## Androgen receptor chromatin interactors in DHT-stimulated human VCaP cells

VCaP prostate cancer cells were stimulated for 2 h with the androgen dihydrotestosterone (DHT), which activates the androgen receptor (AR), a ligand-dependent transcription factor. Chromatin was crosslinked and AR was immunoprecipitated together with the proteins bound to it (RIME). The result was compared with a pull-down using normal rabbit serum.

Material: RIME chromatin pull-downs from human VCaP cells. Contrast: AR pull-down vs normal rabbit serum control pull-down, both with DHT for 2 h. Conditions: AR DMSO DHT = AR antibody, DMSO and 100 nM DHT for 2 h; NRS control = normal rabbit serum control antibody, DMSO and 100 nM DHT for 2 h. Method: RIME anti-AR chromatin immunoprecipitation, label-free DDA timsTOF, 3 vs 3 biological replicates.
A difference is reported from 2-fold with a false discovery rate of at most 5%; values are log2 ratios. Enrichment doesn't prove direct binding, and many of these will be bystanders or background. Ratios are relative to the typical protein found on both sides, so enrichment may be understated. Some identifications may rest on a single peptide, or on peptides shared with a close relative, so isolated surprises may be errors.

Of 3858 proteins compared, 164 were enriched.

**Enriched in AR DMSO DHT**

| gene | protein id | name | log2 ratio | q |
| --- | --- | --- | --- | --- |
| SMC1A | Q14683 | Structural maintenance of chromosomes protein 1A | +5.0 | 0.002 |
| AR | P10275 | Androgen receptor | +4.9 | 0.0002 |
| MCM6 | Q14566 | DNA replication licensing factor MCM6 | +4.8 | 0.02 |
| TLE3 | Q04726 | Transducin-like enhancer protein 3 | +4.5 | 0.009 |
| U2AF2 | P26368 | Splicing factor U2AF 65 kDa subunit | +4.4 | 0.003 |
| MCM3 | P25205 | DNA replication licensing factor MCM3 | +4.4 | 0.006 |
| SMARCC1 | Q92922 | SWI/SNF complex subunit SMARCC1 | +4.4 | 0.002 |
| SUPT16H | Q9Y5B9 | FACT complex subunit SPT16 | +4.2 | 0.005 |
| MCM7 | P33993 | DNA replication licensing factor MCM7 | +4.1 | 0.008 |
| RBM12 | Q9NTZ6 | RNA-binding protein 12 | +4.1 | 0.007 |
| RAD50 | Q92878 | DNA repair protein RAD50 | +4.1 | 0.006 |
| MCM4 | P33991 | DNA replication licensing factor MCM4 | +4.1 | 0.02 |
| USP5 | P45974 | Ubiquitin carboxyl-terminal hydrolase 5 | +3.8 | 0.009 |
| TCEA1 | P23193 | Transcription elongation factor A protein 1 | +3.7 | 0.04 |
| PRPF8 | Q6P2Q9 | Pre-mRNA-processing-splicing factor 8 | +3.5 | 0.04 |
| DCAF7 | P61962 | DDB1- and CUL4-associated factor 7 | +3.5 | 0.03 |
| NUMA1 | Q14980 | Nuclear mitotic apparatus protein 1 | +3.5 | 0.001 |
| CPNE1 | Q99829 | Copine-1 | +3.4 | 0.04 |
| GTF2I | P78347 | General transcription factor II-I | +3.4 | 0.007 |
| MCM2 | P49736 | DNA replication licensing factor MCM2 | +3.2 | 0.01 |
| CCAR2 | Q8N163 | Cell cycle and apoptosis regulator protein 2 | +3.2 | 0.04 |
| MCM5 | P33992 | DNA replication licensing factor MCM5 | +2.8 | 0.009 |
| TMPO | P42166 | Lamina-associated polypeptide 2, isoform alpha | +2.7 | 0.02 |
| ACP1 | P24666 | Low molecular weight phosphotyrosine protein phosphatase | +2.6 | 0.04 |
| TOP2B | Q02880 | DNA topoisomerase 2-beta | +2.5 | 0.01 |
| HSPA1A | P0DMV8 | Heat shock 70 kDa protein 1A | +2.4 | 0.04 |
| DHX15 | O43143 | ATP-dependent RNA helicase DHX15 | +2.3 | 0.007 |
| ADAR | P55265 | Double-stranded RNA-specific adenosine deaminase | +2.0 | 0.05 |
| RUVBL2 | Q9Y230 | RuvB-like 2 | +1.8 | 0.04 |
| XRCC5 | P13010 | X-ray repair cross-complementing protein 5 | +1.8 | 0.02 |
| PARP1 | P09874 | Poly [ADP-ribose] polymerase 1 | +1.6 | 0.009 |
| PRKDC | P78527 | DNA-dependent protein kinase catalytic subunit | +1.4 | 0.02 |
| XRCC6 | P12956 | X-ray repair cross-complementing protein 6 | +1.2 | 0.04 |

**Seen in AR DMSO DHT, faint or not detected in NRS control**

| gene name | protein id | protein name | replicates detected |
| --- | --- | --- | --- |
| ARID1A | O14497 | AT-rich interactive domain-containing protein 1A | 3/3 |
| SMARCA2 | P51531 | SWI/SNF-related matrix-associated actin-dependent regulator of chromatin subfamily A member 2 | 3/3 |
| SMARCD2 | Q92925 | SWI/SNF-related matrix-associated actin-dependent regulator of chromatin subfamily D member 2 | 3/3 |
| NCOR2 | Q9Y618 | Nuclear receptor corepressor 2 | 3/3 |
| SMC3 | Q9UQE7 | Structural maintenance of chromosomes protein 3 | 3/3 |
| EP300 | Q09472 | Histone acetyltransferase p300 | 3/3 |
| TRIM33 | Q9UPN9 | E3 ubiquitin-protein ligase TRIM33 | 3/3 |
| NCOA2 | Q15596 | Nuclear receptor coactivator 2 | 3/3 |
| ACTL6A | O96019 | Actin-like protein 6A | 3/3 |
| CHD4 | Q14839 | Chromodomain-helicase-DNA-binding protein 4 | 3/3 |
| SMARCE1 | Q969G3 | SWI/SNF-related matrix-associated actin-dependent regulator of chromatin subfamily E member 1 | 3/3 |
| ARID1B | Q8NFD5 | AT-rich interactive domain-containing protein 1B | 3/3 |
| DPF2 | Q92785 | Zinc finger protein ubi-d4 | 3/3 |
| TBL1XR1 | Q9BZK7 | F-box-like/WD repeat-containing protein TBL1XR1 | 3/3 |
| SMARCB1 | Q12824 | SWI/SNF-related matrix-associated actin-dependent regulator of chromatin subfamily B member 1 | 3/3 |
| FOXA1 | P55317 | Hepatocyte nuclear factor 3-alpha | 3/3 |
| NCOR1 | O75376 | Nuclear receptor corepressor 1 | 3/3 |
| GRHL2 | Q6ISB3 | Grainyhead-like protein 2 homolog | 3/3 |
| SMARCD1 | Q96GM5 | SWI/SNF-related matrix-associated actin-dependent regulator of chromatin subfamily D member 1 | 3/3 |
| XPO5 | Q9HAV4 | Exportin-5 | 3/3 |
| MIDEAS | Q6PJG2 | Mitotic deacetylase-associated SANT domain protein | 3/3 |
| ERG | P11308 | Transcriptional regulator ERG | 3/3 |
| NFIX | Q14938 | Nuclear factor 1 X-type | 3/3 |
| PIAS1 | O75925 | E3 SUMO-protein ligase PIAS1 | 3/3 |
| SMARCA4 | P51532 | SWI/SNF-related matrix-associated actin-dependent regulator of chromatin subfamily A member 4 | 3/3 |
| MED23 | Q9ULK4 | Mediator of RNA polymerase II transcription subunit 23 | 3/3 |
| MED12 | Q93074 | Mediator of RNA polymerase II transcription subunit 12 | 3/3 |
| PIAS2 | O75928 | E3 SUMO-protein ligase PIAS2 | 3/3 |
| DDX23 | Q9BUQ8 | Probable ATP-dependent RNA helicase DDX23 | 3/3 |
| MTA2 | O94776 | Metastasis-associated protein MTA2 | 3/3 |
| CASZ1 | Q86V15 | Zinc finger protein castor homolog 1 | 3/3 |
| SMARCC2 | Q8TAQ2 | SWI/SNF complex subunit SMARCC2 | 3/3 |
| NKX3-1 | Q99801 | Homeobox protein Nkx-3.1 | 3/3 |
| OGT | O15294 | UDP-N-acetylglucosamine--peptide N-acetylglucosaminyltransferase 110 kDa subunit | 3/3 |
| LIG3 | P49916 | DNA ligase 3 | 3/3 |
| PDS5A | Q29RF7 | Sister chromatid cohesion protein PDS5 homolog A | 3/3 |
| LTA4H | P09960 | Leukotriene A-4 hydrolase | 3/3 |
| SIM2 | Q14190 | Single-minded homolog 2 | 3/3 |
| ADNP | Q9H2P0 | Activity-dependent neuroprotector homeobox protein | 3/3 |
| NCOA3 | Q9Y6Q9 | Nuclear receptor coactivator 3 | 3/3 |
| DARS2 | Q6PI48 | Aspartate--tRNA ligase, mitochondrial | 3/3 |
| KDM1A | O60341 | Lysine-specific histone demethylase 1A | 3/3 |
| ARNT | P27540 | Aryl hydrocarbon receptor nuclear translocator | 3/3 |
| BCOR | Q6W2J9 | BCL-6 corepressor | 3/3 |
| TRRAP | Q9Y4A5 | Transformation/transcription domain-associated protein | 3/3 |
| HIPK2 | Q9H2X6 | Homeodomain-interacting protein kinase 2 | 3/3 |
| NR2F2 | P24468 | COUP transcription factor 2 | 3/3 |
| TRIM24 | O15164 | Transcription intermediary factor 1-alpha | 3/3 |
| SMARCA5 | O60264 | SWI/SNF-related matrix-associated actin-dependent regulator of chromatin subfamily A member 5 | 3/3 |
| DNTTIP1 | Q9H147 | Deoxynucleotidyltransferase terminal-interacting protein 1 | 3/3 |
| RPRD1B | Q9NQG5 | Regulation of nuclear pre-mRNA domain-containing protein 1B | 3/3 |
| FOXP1 | Q9H334 | Forkhead box protein P1 | 3/3 |
| ZBTB10 | Q96DT7 | Zinc finger and BTB domain-containing protein 10 | 3/3 |
| RCC2 | Q9P258 | Protein RCC2 | 3/3 |
| RNF40 | O75150 | E3 ubiquitin-protein ligase BRE1B | 3/3 |
| WDR5 | P61964 | WD repeat-containing protein 5 | 3/3 |
| GTF3C4 | Q9UKN8 | General transcription factor 3C polypeptide 4 | 3/3 |
| MORC3 | Q14149 | MORC family CW-type zinc finger protein 3 | 3/3 |
| MAU2 | Q9Y6X3 | MAU2 chromatid cohesion factor homolog | 3/3 |
| ARID5B | Q14865 | AT-rich interactive domain-containing protein 5B | 3/3 |
| LDB1 | Q86U70 | LIM domain-binding protein 1 | 3/3 |
| NCOA1 | Q15788 | Nuclear receptor coactivator 1 | 3/3 |
| SKI | P12755 | Ski oncogene | 3/3 |
| RERE | Q9P2R6 | Arginine-glutamic acid dipeptide repeats protein | 3/3 |
| PKP1 | Q13835 | Plakophilin-1 | 3/3 |
| MED15 | Q96RN5 | Mediator of RNA polymerase II transcription subunit 15 | 3/3 |
| RXRB | P28702 | Retinoic acid receptor RXR-beta | 3/3 |
| SART3 | Q15020 | Spliceosome associated factor 3, U4/U6 recycling protein | 3/3 |
| XPOT | O43592 | Exportin-T | 3/3 |
| WIZ | O95785 | Protein Wiz | 3/3 |
| RAD54L2 | Q9Y4B4 | Helicase ARIP4 | 3/3 |
| PAXIP1 | Q6ZW49 | PAX-interacting protein 1 | 3/3 |
| HOXA13 | P31271 | Homeobox protein Hox-A13 | 3/3 |
| HOXB13 | Q92826 | Homeobox protein Hox-B13 | 3/3 |
| PUS7 | Q96PZ0 | Pseudouridylate synthase 7 homolog | 3/3 |
| MTA1 | Q13330 | Metastasis-associated protein MTA1 | 3/3 |
| SSRP1 | Q08945 | FACT complex subunit SSRP1 | 3/3 |
| CUX1 | P39880 | Homeobox protein cut-like 1 | 3/3 |
| DDX46 | Q7L014 | Probable ATP-dependent RNA helicase DDX46 | 3/3 |
| GATAD2B | Q8WXI9 | Transcriptional repressor p66-beta | 3/3 |
| PLAA | Q9Y263 | Phospholipase A-2-activating protein | 3/3 |
| SRI | P30626 | Sorcin | 3/3 |
| KIF4A | O95239 | Chromosome-associated kinesin KIF4A | 3/3 |
| NFIB | O00712 | Nuclear factor 1 B-type | 3/3 |
| CTBP2 | P56545 | C-terminal-binding protein 2 | 3/3 |
| HCFC1 | P51610 | Host cell factor 1 | 3/3 |
| PUF60 | Q9UHX1 | Poly(U)-binding-splicing factor PUF60 | 3/3 |
| HNF1B | P35680 | Hepatocyte nuclear factor 1-beta | 3/3 |
| PRPF6 | O94906 | Pre-mRNA-processing factor 6 | 3/3 |
| UTY | O14607 | Histone demethylase UTY | 3/3 |
| TCF20 | Q9UGU0 | Transcription factor 20 | 3/3 |
| IRF2BP1 | Q8IU81 | Interferon regulatory factor 2-binding protein 1 | 3/3 |
| USP7 | Q93009 | Ubiquitin carboxyl-terminal hydrolase 7 | 3/3 |
| CREBBP | Q92793 | CREB-binding protein | 3/3 |
| HSPBP1 | Q9NZL4 | Hsp70-binding protein 1 | 3/3 |
| DNAJC9 | Q8WXX5 | DnaJ homolog subfamily C member 9 | 3/3 |
| KDM3B | Q7LBC6 | Lysine-specific demethylase 3B | 3/3 |
| NLE1 | Q9NVX2 | Notchless protein homolog 1 | 3/3 |
| TRERF1 | Q96PN7 | Transcriptional-regulating factor 1 | 3/3 |
| CDC5L | Q99459 | Cell division cycle 5-like protein | 3/3 |
| RECQL | P46063 | ATP-dependent DNA helicase Q1 | 3/3 |
| BCAS2 | O75934 | Pre-mRNA-splicing factor SPF27 | 3/3 |
| RNF20 | Q5VTR2 | E3 ubiquitin-protein ligase BRE1A | 3/3 |
| QRICH1 | Q2TAL8 | Transcriptional regulator QRICH1 | 3/3 |
| MED16 | Q9Y2X0 | Mediator of RNA polymerase II transcription subunit 16 | 3/3 |
| RCOR1 | Q9UKL0 | REST corepressor 1 | 3/3 |
| HDAC3 | O15379 | Histone deacetylase 3 | 3/3 |
| ZNF207 | O43670 | BUB3-interacting and GLEBS motif-containing protein ZNF207 | 3/3 |
| RPA3 | P35244 | Replication protein A 14 kDa subunit | 3/3 |
| ATRX | P46100 | Transcriptional regulator ATRX | 3/3 |
| MDC1 | Q14676 | Mediator of DNA damage checkpoint protein 1 | 3/3 |
| TBX3 | O15119 | T-box transcription factor TBX3 | 3/3 |
| GMPS | P49915 | GMP synthase [glutamine-hydrolyzing] | 3/3 |
| POLD1 | P28340 | DNA polymerase delta catalytic subunit | 3/3 |
| HMGB1 | P09429 | High mobility group protein B1 | 3/3 |
| STRAP | Q9Y3F4 | Serine-threonine kinase receptor-associated protein | 3/3 |
| ERLIN1 | O75477 | Erlin-1 | 3/3 |
| MOCS3 | O95396 | Adenylyltransferase and sulfurtransferase MOCS3 | 3/3 |
| PRR12 | Q9ULL5 | Proline-rich protein 12 | 3/3 |
| FAM98B | Q52LJ0 | Protein FAM98B | 3/3 |
| NCBP1 | Q09161 | Nuclear cap-binding protein subunit 1 | 3/3 |
| TBL1X | O60907 | F-box-like/WD repeat-containing protein TBL1X | 3/3 |
| IRF2BP2 | Q7Z5L9 | Interferon regulatory factor 2-binding protein 2 | 3/3 |
| MED24 | O75448 | Mediator of RNA polymerase II transcription subunit 24 | 3/3 |
| TDP2 | O95551 | Tyrosyl-DNA phosphodiesterase 2 | 3/3 |
| ZMYM2 | Q9UBW7 | Zinc finger MYM-type protein 2 | 3/3 |
| PIAS3 | Q9Y6X2 | E3 SUMO-protein ligase PIAS3 | 3/3 |
| RPS6KA4 | O75676 | Ribosomal protein S6 kinase alpha-4 | 3/3 |
| HDAC1 | Q13547 | Histone deacetylase 1 | 3/3 |
| RPRD1A | Q96P16 | Regulation of nuclear pre-mRNA domain-containing protein 1A | 3/3 |
| DNAJA1 | P31689 | DnaJ homolog subfamily A member 1 | 3/3 |

AR itself is among the most enriched proteins. It is accompanied by known coregulators, including NCOA2, EP300, NCOR2 and TLE3, and by SWI/SNF subunits (ARID1A, ARID1B, SMARCA2, SMARCD2, SMARCE1, SMARCC1, ACTL6A). MCM helicase subunits and cohesin (SMC1A, SMC3) are also prominent, and because crosslinking captures nearby chromatin proteins, not every hit binds AR directly.